## Staphylococcus aureus Aminotransferase (SAOUHSC_02876)

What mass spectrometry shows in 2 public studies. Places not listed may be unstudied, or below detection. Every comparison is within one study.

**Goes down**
* Staphylococcus aureus USA300 JE2 strains grown in Mueller-Hinton broth; monensin-resistant mutant 1 vs susceptible parent strain: 1.5-fold (n=2)
* Staphylococcus aureus USA300 JE2 strains grown in Mueller-Hinton broth; monensin-resistant mutant 2 vs susceptible parent strain: 1.8-fold (n=2)
* Staphylococcus aureus USA300 JE2 strains grown in Mueller-Hinton broth; monensin-resistant mutant 4 vs susceptible parent strain: 1.7-fold (n=2)
* Staphylococcus aureus NCTC 8325 cultures in stationary growth phase; 3.13 µM I16 vs DMSO, stationary phase: 1.8-fold (n=3)